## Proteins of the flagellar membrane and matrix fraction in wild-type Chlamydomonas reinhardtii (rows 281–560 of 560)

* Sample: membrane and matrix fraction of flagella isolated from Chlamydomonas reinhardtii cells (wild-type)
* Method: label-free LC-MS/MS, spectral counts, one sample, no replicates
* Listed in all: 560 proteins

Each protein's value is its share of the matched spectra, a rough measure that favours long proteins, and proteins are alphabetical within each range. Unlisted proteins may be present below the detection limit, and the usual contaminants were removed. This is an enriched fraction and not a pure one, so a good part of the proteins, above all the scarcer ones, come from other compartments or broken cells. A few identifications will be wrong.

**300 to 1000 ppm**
gene,accession,name
182390p,A8HYK1,Leucine zipper transcription factor-like protein 1
AAA1,A8JID6,"ADP,ATP carrier protein"
ACH1,A8HMQ1,"Aconitate hydratase, mitochondrial"
ADK5,A8IZB7,Adenylate kinase 5
AGG4,A8JCC1,Agg2 paralog
ALDCHL,Q42690,"Fructose-bisphosphate aldolase 1, chloroplastic"
ARL13,A8INQ0,ADP-ribosylation factor-like protein 13B
ATPvC,A8HYU2,V-type proton ATPase subunit C
BBS1,A8JEA1,Bardet-biedl syndrome 1 protein
BBS4,A8IYF1,Bardet biedl syndrome 4 protein
BBS7,A8HMT4,Bardet-biedl syndrome 7 protein
BBS9,A8ISS3,Bardet-biedl syndrome 9 protein
ca1,P93108,Carbonic anhydrase
CAV7,A8IHW3,"Voltage-gated Ca2+ channel, alpha subunit"
CFAP251,A8IRK7,Cilia- and flagella-associated protein 251
CFAP53,A8IRJ7,Cilia- and flagella-associated protein 53
CFAP61,A8IF44,Cilia- and flagella-associated protein 61
CHLREDRAFT_100208,A8IJL5,Predicted protein
CHLREDRAFT_100535,A8IR08,Predicted protein
CHLREDRAFT_104512,A8J2Z8,Predicted protein
CHLREDRAFT_112116,A8I339,Predicted protein
CHLREDRAFT_113915,A8HRV2,Predicted protein
CHLREDRAFT_120664,A8J8G3,Predicted protein
CHLREDRAFT_121167,A8JAS6,Predicted protein
CHLREDRAFT_122124,A8JDV2,Predicted protein
CHLREDRAFT_122261,A8JDZ5,Predicted protein
CHLREDRAFT_123083,A8JH33,Predicted protein
CHLREDRAFT_128371,A8IRB7,Isochorismatase-like domain-containing protein
CHLREDRAFT_128624,A8IS20,Ketoreductase domain-containing protein
CHLREDRAFT_131102,A8J7F9,Predicted protein
CHLREDRAFT_133008,A8JGS4,Acyl-coa-binding protein
CHLREDRAFT_134489,A8I775,Uncharacterized protein
CHLREDRAFT_136677,A8HN69,Spindle assembly abnormal protein 6 N-terminal domain-containing protein
CHLREDRAFT_138565,A8J6N7,Predicted protein
CHLREDRAFT_142251,A8HX57,Predicted protein
CHLREDRAFT_143867,A8IE04,Predicted protein
CHLREDRAFT_144025,A8IF86,Predicted protein
CHLREDRAFT_144631,A8IKJ8,Predicted protein
CHLREDRAFT_145209,A8IPS8,adenine phosphoribosyltransferase
CHLREDRAFT_146646,A8HM71,Predicted protein
CHLREDRAFT_147441,A8IWX9,Predicted protein
CHLREDRAFT_148341,A8IZZ6,Predicted protein
CHLREDRAFT_149557,A8J1G2,Predicted protein
CHLREDRAFT_150170,A8J3X2,Predicted protein
CHLREDRAFT_152387,A8JB69,Predicted protein
CHLREDRAFT_153376,A8JEF5,Uncharacterized protein
CHLREDRAFT_158173,A8J152,Uncharacterized protein
CHLREDRAFT_158367,A8J3U6,Predicted protein
CHLREDRAFT_159999,A8JFF5,Short chain dehydrogenase/reductase
CHLREDRAFT_160761,A8IAA3,Tyrosine specific protein phosphatases domain-containing protein
CHLREDRAFT_165967,A8ICG4,Predicted protein
CHLREDRAFT_167047,A8HVM3,Predicted protein
CHLREDRAFT_167270,A8HX54,Predicted protein
CHLREDRAFT_168392,A8HRB6,Predicted protein
CHLREDRAFT_168407,A8HRH6,Predicted protein
CHLREDRAFT_169120,A8IFD6,Predicted protein
CHLREDRAFT_169228,A8IHZ7,Uncharacterized protein
CHLREDRAFT_169610,A8IJD8,Predicted protein
CHLREDRAFT_175746,A8J7F8,S-formylglutathione hydrolase
CHLREDRAFT_176894,A8J990,Uncharacterized protein
CHLREDRAFT_177316,A8J9X2,Histone deacetylase
CHLREDRAFT_182811,A8IE95,"Zinc finger protein, RING-type"
CHLREDRAFT_183481,A8ITZ0,glucose-6-phosphate 1-epimerase
CHLREDRAFT_183515,A8HP72,Uncharacterized protein
CHLREDRAFT_183576,A8HPY7,Predicted protein
CHLREDRAFT_184027,A8IYW5,Ysc84 actin-binding domain-containing protein
CHLREDRAFT_184434,A8J3W1,Uncharacterized protein
CHLREDRAFT_184844,A8J6K2,Predicted protein
CHLREDRAFT_186173,A8JFQ9,Uncharacterized protein
CHLREDRAFT_186204,A8IB42,Chromosome condensation complex protein
CHLREDRAFT_186237,A8IBG7,START domain-containing protein
CHLREDRAFT_186263,A8IBR9,Predicted protein
CHLREDRAFT_188120,A8IDE6,Myo-inositol-1-phosphate synthase
CHLREDRAFT_188323,A8IHY9,Predicted protein
CHLREDRAFT_188464,A8IGU4,Thiamine pyrimidine synthase
CHLREDRAFT_188513,A8IHG3,Uncharacterized protein
CHLREDRAFT_188658,A8IKI6,Uncharacterized protein
CHLREDRAFT_189452,A8IT59,Predicted protein
CHLREDRAFT_189789,A8HPW6,Predicted protein
CHLREDRAFT_190298,A8IVK8,Uncharacterized protein
CHLREDRAFT_190503,A8IX35,Predicted protein
CHLREDRAFT_190524,A8IX78,Protein kinase domain-containing protein
CHLREDRAFT_191599,A8J3V5,Uncharacterized protein
CHLREDRAFT_191821,A8J1I7,Uncharacterized protein
CHLREDRAFT_191969,A8J2V7,Flagellar associated protein
CHLREDRAFT_193011,A8J989,Predicted protein
CHLREDRAFT_193106,A8J8S5,Predicted protein
CHLREDRAFT_193207,A8J9K5,Predicted protein
CHLREDRAFT_193436,A8JAK6,Predicted protein
CHLREDRAFT_193614,A8JBX6,Nascent polypeptide-associated complex subunit beta
CHLREDRAFT_194199,A8JE79,Flagellar associated protein
CHLREDRAFT_194226,A8JEB2,Glutathione S-transferase
CHLREDRAFT_194235,A8JEF9,Predicted protein
CHLREDRAFT_194613,A8JFZ4,DJ-1/PfpI domain-containing protein
CHLREDRAFT_194623,A8JG06,Programmed cell death protein 6-interacting protein
CHLREDRAFT_195581,A8JCA4,RabGAP/TBC protein
CHLREDRAFT_196063,A8HY82,Predicted protein
CHLREDRAFT_350,A8IV36,Phosphomannomutase
CHLREDRAFT_38643,A8J0R6,Predicted protein
CHLREDRAFT_56638,A8IVG7,Valyl-tRNA synthetase
CHLREDRAFT_72099,A8J6J2,Predicted protein
CHLREDRAFT_94672,A8HM69,Predicted protein
CHLREDRAFT_94870,A8IXH8,Predicted protein
CHLREDRAFT_95782,A8J9P7,Predicted protein
CHLREDRAFT_99071,A8HU30,Predicted protein
CHLRE_10g452950v5,Q0Z852,TRP-like ion channel
CHLRE_10g456100v5,Q19VH5,NAD(P)H dehydrogenase (quinone)
CNK6,Q6UPR0,NIMA-related kinase 6
CPC1,Q6J4H1,Central pair complex 1
DLC7b,A8IY95,Dynein light chain roadblock
EFG3,A8J280,Elongation factor-like protein
EIF6A,A8HUE0,Eukaryotic translation initiation factor 6
EZY10,A2PZC1,Adrenodoxin reductase
EZY11,A2PZC2,UDP-Glucose:protein transglucosylase
EZY12,A2PZC3,UDP-glucose 6-dehydrogenase
FAP115,A8JDK1,Flagellar associated protein
FAP125,A8IY87,Kinesin-like protein
FAP159,A8HPY8,Flagellar associated protein
FAP173,A8JAF7,Flagellar associated protein
FAP196,A8J6U6,Flagellar associated protein
FAP203,A8JAN6,Flagellar associated protein
FAP212,A8IAB5,Flagella associated protein
FAP23,A8JFX7,"Flagellar associated protein, cobalamin adenosyltransferase-like protein"
FAP230,A8HPD5,Flagellar associated protein
FAP235,A8HQ51,Flagellar associated protein
FAP260,A8IR95,Flagellar associated membrane protein
FAP264,A8IIT0,Flagellar associated protein
FAP270,A8J7T3,Flagellar associated protein
FAP280,A8I3Q0,"Flagellar associated protein, transcriptional coactivator-like protein"
FAP287,A8HXJ7,Flagellar associated protein
FAP35,A8J8I8,Flagellar associated protein
FAP36,A8IZX7,Flagellar associated protein
FAP42,A8J614,"Flagellar associated protein, adenylate/guanylate kinase-like protein"
FAP67,A8JGW5,Nucleoside diphosphate kinase
FAP69,A8IF19,Flagellar associated protein
FAP78,A8IVH8,Flagellar associated protein
FLS1,X5CMX9,CDK-like kinase
FMG1-2,Q84X82,Flagella membrane glycoprotein
GAD1,A8IEW6,UDP-D-glucuronic acid decarboxylase
GBP1,Q39568,G-strand telomere binding protein 1
gnd,Q8SAQ6,"6-phosphogluconate dehydrogenase, decarboxylating"
GSHR1,A8HXA6,Glutathione reductase
GSTS2,A8JBB4,Glutathione S-transferase
hppd1,C0M659,4-hydroxyphenylpyruvate dioxygenase
IC97,C7A2A8,Inner dynein arm I1 intermediate chain IC97
IPB1,A8HQU3,Importin beta
ITN7,A8HR57,Importin 7
LC7,Q9SWQ6,Dynein light chain roadblock
LCI19,A8JA41,Gamma hydroxybutyrate dehydrogenase
MS1,Q6X898,Malate synthase
NIS1,A8JFJ5,Nicastrin
NTR3,A8JFV6,Thioredoxin reductase
OASTL4,A8ISB0,Cysteine synthase
ODA1,A8JF70,Outer dynein arm protein 1
P05434,P05434,Caltractin
PACRG,B1B601,Parkin-co-regulated gene product
PDE19,A8JAU0,"3',5'-cyclic-nucleotide phosphodiesterase"
PF16,A8J0A5,Central pair associated protein
PGI1,A8IE23,Glucose-6-phosphate isomerase
PP2A1,A8JCR1,Serine/threonine-protein phosphatase 2A 55 kDa regulatory subunit B
ppa1,Q93Y52,"Soluble inorganic pyrophosphatase 1, chloroplastic"
PRO1,Q94KS3,Profilin
PSBO,P12853,"Oxygen-evolving enhancer protein 1, chloroplastic"
Q39579,Q39579,"Dynein 11 kDa light chain, flagellar outer arm"
Q9STD3,Q9STD3,Calreticulin
RB38,Q6EMK7,38 kDa RNA-binding protein
RB47,A8HME6,Polyadenylate-binding protein
RSP16,A8IKR9,Radial spoke protein 16
RSP2,Q6UBQ3,Flagellar radial spoke protein 2
RSP23,Q69B19,Flagellar radial spoke nucleoside diphosphate kinase
RSP5,Q27YU7,Flagellar radial spoke protein 5
RSP9,Q27YU5,Radial spoke protein 9
RTSTANDARD,RTSTANDARD,retention time standard
SAR1,A8JC30,Sar-type small GTPase
SEBP1,A8IRK4,"Sedoheptulose-1,7-bisphosphatase"
SNAPA1,A8I1Y7,Alpha-SNAP
SNE1,A8HPS2,Sugar nucleotide epimerase
SNE5,A8I893,NAD-dependent epimerase/dehydratase
SNE6,A8J9S9,UDP-glucose 4-epimerase
SNF7,A8J237,Component of the ESCRT-III complex
SSNA1,Q9XF62,Microtubule nucleation factor SSNA1
STPK9,A8IA26,Serine/threonine protein kinase 9
SUI1A,A8IP53,Translation initiation protein
SUI1B,A8JFS1,Translation initiation factor SUI1 family protein
TCTEX2B,Q6IET4,Inner arm dynein light chain
THO3,A8HSS0,Oligopeptidase A
TRK1,A8IAN1,Transketolase
UBC9,A8JBJ3,Ubiquitin conjugating enzyme
YPTC5,Q39573,GTP-binding protein YPTC5
YPTC6,Q39572,Ras-related protein YPTC6

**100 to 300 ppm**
symbol,protein id,protein
A8JEC0,A8JEC0,Flagellar associated protein
ACP2,Q6UKY5,Acyl carrier protein
ALA1,A8IVJ3,Phospholipid-transporting ATPase
ATPvE,A8IW47,Vacuolar ATP synthase subunit E
ATPvH,A8HQ97,Vacuolar ATP synthase subunit H
ATS1,A8IXF1,ATP-sulfurylase
Atx1,Q9FYV4,Copper chaperone
BBS8,A8JF63,TRP protein for ciliary function
CAH8,A7UCH9,Carbonic anhydrase
CAV2,B9A0U9,Voltage dependent calcium channel like 1
CFAP20,A8IU92,Cilia- and flagella-associated protein 20
CFAP91,A8IH47,Cilia- and flagella-associated protein 91
CHLREDRAFT_103086,A8IZW5,"RAN binding protein, RANBP1"
CHLREDRAFT_113407,A8I0R6,Predicted protein
CHLREDRAFT_116503,A8HN23,Ubiquitin conjugating enzyme
CHLREDRAFT_118915,A8J1W0,Predicted protein
CHLREDRAFT_119356,A8J4L1,Predicted protein
CHLREDRAFT_128082,A8IKY9,Predicted protein
CHLREDRAFT_137335,A8IYC7,Uncharacterized protein
CHLREDRAFT_138215,A8J2Q0,EF-hand domain-containing protein
CHLREDRAFT_143969,A8IES3,Predicted protein
CHLREDRAFT_145636,A8ISG3,Predicted protein
CHLREDRAFT_146499,A8HQA9,Serine aminopeptidase S33 domain-containing protein
CHLREDRAFT_147084,A8IVA8,Predicted protein
CHLREDRAFT_147115,A8IVG4,Predicted protein
CHLREDRAFT_149909,A8J360,Predicted protein
CHLREDRAFT_151482,A8J8K6,Cation channel protein
CHLREDRAFT_152091,A8JAN9,Predicted protein
CHLREDRAFT_156217,A8HTU6,Predicted protein
CHLREDRAFT_156470,A8IHL6,Predicted protein
CHLREDRAFT_161656,A8HUU7,Uncharacterized protein
CHLREDRAFT_165795,A8IB92,Predicted protein
CHLREDRAFT_167053,A8HVN9,Protein kinase C binding protein
CHLREDRAFT_169826,A8IL24,Protein of receptor mediated endocytosis family
CHLREDRAFT_170008,A8IMM9,Predicted protein
CHLREDRAFT_171374,A8IUC1,Predicted protein
CHLREDRAFT_171763,A8HQH5,Predicted protein
CHLREDRAFT_173001,A8IUV6,Predicted protein
CHLREDRAFT_177662,A8JAU1,Predicted protein
CHLREDRAFT_179025,A8JEL2,Inosine triphosphate pyrophosphatase
CHLREDRAFT_180699,A8JIC5,Predicted protein
CHLREDRAFT_180739,A8JIH4,Predicted protein
CHLREDRAFT_184244,A8J0N4,Protein phosphatase 2C
CHLREDRAFT_184643,A8J4I5,Predicted protein
CHLREDRAFT_186052,A8JI02,Predicted protein
CHLREDRAFT_186495,A8IAJ7,Predicted protein
CHLREDRAFT_187137,A8HX11,Ysc84 actin-binding domain-containing protein
CHLREDRAFT_190619,A8IXT4,Predicted protein
CHLREDRAFT_192081,A8J4N7,Protein phosphatase 2C
CHLREDRAFT_193039,A8J8I4,Uncharacterized protein
CHLREDRAFT_193044,A8J8J3,Predicted protein
CHLREDRAFT_194628,A8JG10,Predicted protein
CHLREDRAFT_39075,A8JFL2,Predicted protein
CHLREDRAFT_692,A8JES7,Predicted protein
CHLREDRAFT_94324,A8IP75,Predicted protein
CHLRE_02g112100v5,Q45QX3,Central apparatus associated protein C1a-86
CrMPK1,C0SPI7,Mitogen-activated protein kinase
CYN16,A8HP10,Peptidyl-prolyl cis-trans isomerase
DRC3,A8IVX2,Dynein regulatory complex subunit 3
EIF4E,A8IXR5,Eukaryotic initiation factor
ELF1G,A8JAF6,"Elongation factor 1, gamma chain"
FAP109,A8HQW5,Flagellar associated protein
FAP161,A8HRH3,Flagellar associated protein
FAP185,A8J7J3,Flagellar associated protein
FAP190,A8JG02,Flagellar associated protein
FAP214,A8JBB0,Flagellar associated protein
FAP218,A8J7G5,Flagellar associated protein
FAP265,A8J0Z0,Flagellar associated protein
FAP49,A8J4C7,Flagella associated membrane protein
FAP71,A8HXB8,Flagellar associated protein
GSA,Q39566,"Glutamate-1-semialdehyde 2,1-aminomutase, chloroplastic"
IPA1,A8J9Q1,Importin subunit alpha
KAT2,A8HZ73,Katanin p60 catalytic subunit
LCI15,A8IS98,PRLI-interacting factor L
PCN1,A8JHX0,Proliferating cell nuclear antigen
PDE6,A8J0R9,"3',5'-cyclic-nucleotide phosphodiesterase"
PETE,P18068,"Plastocyanin, chloroplastic"
PF6,Q9ATK5,Flagellar central pair-associated protein
PP2A2,A8HS05,PP2A-widerborst subunit
ppa2,Q949J1,Soluble inorganic pyrophosphatase 2
PRMT1,A8IEF3,Protein arginine N-methyltransferase 1
Q39580,Q39580,"Dynein 8 kDa light chain, flagellar outer arm"
Q84X71,Q84X71,CR074 protein
RABL2A,A8J6H1,Small rab-related GTPase
RPI1,A8IRQ1,Ribose-5-phosphate isomerase
RPPK2,A8IZW6,Ribose-phosphate pyrophosphokinase
SKP1,A8IJ79,E3 ubiquitin ligase
THO2,A8HPZ8,Oligoendopeptidase
TRXM,P23400,"Thioredoxin M-type, chloroplastic"
YKT6,A8J6T1,"R-SNARE protein, YKT6-family"